== ITGA2B (Integrin alpha-IIb), Homo sapiens ==

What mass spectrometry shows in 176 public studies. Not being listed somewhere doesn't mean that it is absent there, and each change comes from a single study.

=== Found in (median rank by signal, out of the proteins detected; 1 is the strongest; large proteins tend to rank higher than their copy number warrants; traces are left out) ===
• platelets; no. 15 of 3100 (7 studies, 5 to 30)
• blood platelets; no. 14 of 2600 (4 studies, 8 to 16)
• occipital artery; no. 30 of 4200 (1 study)
• cerebral thrombus; no. 13 of 530 (1 study)
• white blood cells; no. 48 of 2100 (2 studies, 31 to 64)
• peripheral blood mononuclear cells; no. 86 of 5900 (5 studies, 51 to 840)
• temporal artery; no. 80 of 4200 (1 study)
• leukocytes; no. 37 of 880 (1 study)
• platelet-rich fibrin; no. 18 of 180 (1 study)
• mural thrombus; no. 63 of 1700 (1 study)
• thrombus; no. 67 of 1800 (2 studies, 11 to 120)
• CD34+ bone marrow cells; no. 200 of 4100 (1 study)
• vertebra; no. 310 of 5700 (1 study)
• blood; no. 200 of 2000 (2 studies, 66 to 330)
• spleen; no. 270 of 3200 (1 study)
• KG-1a cells; no. 480 of 6000 (1 study)
• monocytes; no. 370 of 3400 (2 studies, 85 to 650)
• MEG-01 cells; no. 620 of 7300 (2 studies, 170 to 1100)
• CD4+CCR6+ T cells; no. 520 of 5000 (1 study)
• pelvis; no. 560 of 5400 (1 study)
• UT-7 cells; no. 590 of 5900 (1 study)
• HEL92.1.7 cells; no. 640 of 5800 (1 study)
• vertebra bone marrow; no. 620 of 5400 (1 study)
• medulloblastoma tumor; no. 780 of 8300 (1 study)
• skull; no. 620 of 4200 (2 studies, 380 to 860)
• exhaled breath condensate; no. 160 of 270 (1 study)
• vertebral bone marrow; no. 280 of 760 (1 study)
• pelvis bone marrow; no. 800 of 5500 (1 study)
• SET-2 cells; no. 830 of 5900 (1 study)
• bone marrow plasma cells; no. 720 of 4400 (2 studies, 330 to 1100)
• blood serum; no. 230 of 420 (2 studies, 180 to 270)
• HEL cells; no. 820 of 5500 (1 study)
• blood plasma; no. 260 of 480 (14 studies, middle half 230 to 360)
• skull bone marrow; no. 800 of 4300 (1 study)
• TEX cells; no. 1000 of 6800 (1 study)
• subcutaneous adipose tissue; no. 930 of 4800 (2 studies, 540 to 1300)
• AML blasts; no. 1000 of 5000 (1 study)
• intermediate monocytes; no. 1000 of 4100 (1 study)
• monocyte-derived dendritic cells; no. 770 of 2100 (1 study)
• peripheral blood leukemia cells; no. 1300 of 5600 (3 studies, 380 to 1500)
• peripheral blood leukocytes; no. 1200 of 4100 (1 study)
• peripheral blood AML blasts; no. 1500 of 5500 (1 study)
• blood neutrophils; no. 1200 of 3500 (4 studies, 150 to 2200)
• left atrium; no. 1700 of 5300 (1 study)
• craniopharyngioma; no. 1400 of 3600 (1 study)
• right atrium; no. 1700 of 5300 (1 study)
• decidua; no. 1100 of 1900 (1 study)
• pleura; no. 1900 of 5500 (1 study)
• ME-1 cells; no. 2000 of 5800 (1 study)
• KG-1 cells; no. 2100 of 6000 (1 study)
• placental villi; no. 1500 of 3200 (1 study)
• MOLM-13 cells; no. 1800 of 3800 (1 study)
• placental villi (Homo sapiens with Zika virus); no. 1600 of 3200 (1 study)
• CD34+ hematopoietic stem/progenitor cells; no. 2400 of 7000 (1 study)
• adrenal medulla; no. 1400 of 2400 (1 study)
• skin; no. 1700 of 3200 (2 studies, 1500 to 1800)
• carotid atherosclerotic plaque; no. 2000 of 4400 (1 study)
• meninges; no. 1700 of 3100 (1 study)
• breast; no. 2600 of 7300 (1 study)
• nasal mucosa; no. 2000 of 4000 (1 study)
• medulloblastoma; no. 2700 of 7700 (2 studies, 740 to 4700)
• left ventricle; no. 2500 of 6100 (2 studies, 1400 to 3600)
• metastatic pancreatic ductal adenocarcinoma tumor; no. 2700 of 7000 (1 study)
• mitral valve; no. 1800 of 3000 (1 study)
• CD8+ T cell clones; no. 1800 of 2800 (1 study)
• skin-derived mast cells; no. 2200 of 4100 (1 study)
• adrenal gland; no. 2900 of 6900 (2 studies, 1700 to 4100)
• melanoma tumor; no. 1800 of 2700 (1 study)
• thoracic aorta; no. 3000 of 6800 (1 study)
• bronchoalveolar lavage fluid; no. 2600 of 4600 (1 study)
• mobilized peripheral blood CD34+ cells; no. 3500 of 8300 (1 study)
• lung; no. 3000 of 5800 (5 studies, 410 to 4400)
• brain; no. 3000 of 5700 (2 studies, 2600 to 3300)
• activated CD4+ T cells; no. 2400 of 3400 (1 study)
• liver; no. 3400 of 7000 (3 studies, 1500 to 4300)
• skeletal muscle; no. 2900 of 4900 (2 studies, 2500 to 3200)
• rectal cancer; no. 2700 of 4000 (1 study)
• synovial membrane; no. 3700 of 7000 (1 study)
• acute myeloid leukemia cells; no. 2900 of 4300 (1 study)
• pancreas; no. 3000 of 4500 (2 studies, 1700 to 4400)
• head and neck squamous cell carcinoma tumor; no. 4300 of 9200 (1 study)
• melanoma; no. 3700 of 6100 (2 studies, 3000 to 4500)
• granulosa cells; no. 3600 of 5700 (1 study)
• NB4 cells; no. 3800 of 6000 (1 study)
• K562 cells; no. 4600 of 8100 (3 studies, 3400 to 4600)
• colorectal tumor; no. 5700 of 10000 (1 study)
• ovarian tumor; no. 5400 of 8900 (1 study)

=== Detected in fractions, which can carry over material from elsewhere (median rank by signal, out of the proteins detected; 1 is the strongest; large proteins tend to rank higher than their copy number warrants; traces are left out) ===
• platelets, extracellular vesicles; no. 6 of 570 (2 studies, 5 to 6)
• platelets, secretome; no. 33 of 1900 (1 study)
• hemodialysis filter membrane eluate, eluate; no. 33 of 1000 (1 study)
• bone marrow, extracellular vesicles; no. 49 of 950 (1 study)
• plasma cells, cell surface; no. 110 of 3500 (1 study)
• blood plasma, extracellular vesicles; no. 55 of 740 (13 studies, middle half 33 to 83)
• blood plasma, extracellular vesicles (Homo sapiens with Mycobacterium tuberculosis); no. 37 of 140 (1 study)
• leukocyte- and platelet-rich fibrin, culture medium; no. 95 of 900 (1 study)
• platelet releasate, secreted proteins; no. 49 of 170 (1 study)
• A3.01 cells, extracellular vesicles; no. 110 of 770 (1 study)
• CD4+ T cells, extracellular vesicles; no. 140 of 1000 (1 study)
• MCF10A cells, extracellular vesicles; no. 140 of 1000 (1 study)
• breast adipose tissue, extracellular vesicles; no. 250 of 2300 (1 study)
• aortic valve, extracellular vesicles; no. 190 of 900 (1 study)
• carotid atherosclerotic plaque, extracellular vesicles; no. 200 of 1100 (1 study)
• adipocytes, extracellular vesicles; no. 200 of 920 (1 study)
• blood plasma, depleted of abundant proteins; no. 340 of 2200 (6 studies, 32 to 630)
• placental mesenchymal stromal cells, extracellular vesicles; no. 240 of 880 (1 study)
• ARPE-19 cells, extracellular vesicles; no. 360 of 1700 (1 study)
• HIPEC cells, extracellular vesicles; no. 540 of 2200 (1 study)
• white matter, extracellular vesicles; no. 700 of 3500 (1 study)
• C91/PL cells, virions (Homo sapiens with Human T-lymphotropic virus 1); no. 550 of 2100 (1 study)
• metastatic melanoma tissue, extracellular vesicles; no. 1000 of 6000 (1 study)
• HIPEC cells, extracellular vesicles (Homo sapiens with Human betaherpesvirus 5); no. 660 of 2300 (1 study)

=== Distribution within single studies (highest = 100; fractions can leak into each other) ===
• KG-1a cells 100, UT-7 cells 80, HEL92.1.7 cells 75, SET-2 cells 57, down to SD-1 cells 1
• stromal vascular fraction 100, white adipose tissue 65, adipocytes 15
• MOLM-16 cells 100, K562 cells 4

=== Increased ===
• activated platelet-rich plasma vs platelet-poor plasma, in blood plasma fractions of elderly patients after depletion of abundant proteins: 2.5x (n=32)
• 1 month after liposomal amphotericin B treatment vs active disease before treatment, in plasma-derived extracellular vesicles from patients with visceral leishmaniasis: 3.2x (n=3, technical repeats)
• 3 months after liposomal amphotericin B treatment vs active disease before treatment, in plasma-derived extracellular vesicles from patients with visceral leishmaniasis: 3x (n=3, technical repeats)
• complicated lesion vs atheromatous plaque, in human carotid artery tissue: quantified only in complicated lesion (n=5)
• complicated lesion vs healthy artery, in human carotid artery tissue: quantified only in Complicated lesion (n=5)
• complicated lesion vs atheromatous plaque, in human carotid artery tissue: quantified only in Complicated lesion (n=5)
• development group (neonates and infants) vs children and adults, in brain microvessels isolated from post-mortem human cortex: 2.8x (n=10)
• aneurysm tissue without thrombus vs control aorta, in infrarenal abdominal aorta tissue from human adults: 7.2x (n=5)
• PMA vs untreated, in SNORD98-inactivated cells, in human K562 cells with SNORD98 gene inactivated: quantified only in SNORD98 KO PMA (n=4)
• PMA vs untreated, in SNORD91A-inactivated cells, in human K562 cells with SNORD91A gene inactivated: 4.8x (n=4)
• imatinib-resistant ImR vs parental K562, both drug-free, in human K562 chronic myeloid leukemia cells and their imatinib-resistant derivative ImR: 3.5x (n=4)
• formalin-fixed paraffin-embedded vs fresh frozen preservation, in WHO grade I meningioma tumour tissue from patients: 2.7x (n=8)
• skin incision vs contralateral non-incised skin, in skin biopsies of human volunteers: 3.6x (n=21)
• 2 days after wounding vs 1 day after wounding, in full-thickness skin biopsies from leg wounds of healthy older adults: 4x (n=14)
• 7 days after wounding vs 1 day after wounding, in full-thickness skin biopsies from leg wounds of healthy older adults: 1.8x (n=14)
• reconditioning with whole blood vs decellularized, in tissue-engineered human veins: 5x (n=15)

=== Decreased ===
• adrenocortical tumour vs normal adrenal tissue, in adrenal gland tissue from children: 4x (n=32)
• EBV infection (4 days) vs uninfected, in primary B cells isolated from human peripheral blood and cultured: 3.5x (n=3)
• COVID-19 patients vs healthy controls, in high-abundance-protein-depleted serum from adult humans: 1.3x (n=7)
• triple-negative breast tumor vs matched adjacent non-tumor tissue, in surgically resected breast tissue from patients with triple-negative breast cancer: 4x (n=9)
• doxycycline-induced EWSR1-FLI1 knockdown vs untreated, in human CHLA-10 Ewing sarcoma cells with doxycycline-inducible EWSR1-FLI1 shRNA: 2.4x (n=3)
• lung tumor vs normal tumor-adjacent tissue, in lung tissue of non-small cell lung cancer patients: 1.9x (n=25)
• pancreatic ductal adenocarcinoma vs normal, in formalin-fixed paraffin-embedded pancreas tissue from people: quantified only in normal (n=9)

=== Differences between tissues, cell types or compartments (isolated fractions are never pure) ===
• adipocyte-fraction EVs vs stromal vascular fraction EVs, in Homo sapiens extracellular vesicles: 2.4x higher (n=11)
• primary adipocytes vs stromal vascular fraction, in Homo sapiens: 6.8x lower (n=7)
• extracellular vesicles vs neat plasma, in Homo sapiens blood plasma: 4.4x higher (n=2, technical repeats)
• density fraction 4 (endo-lysosomal-enriched EVs) vs fraction 1 (plasma membrane-enriched EVs), in extracellular vesicles isolated by density gradient from postmortem brain tissue of individuals with Alzheimer's disease: 2.1x lower (n=8)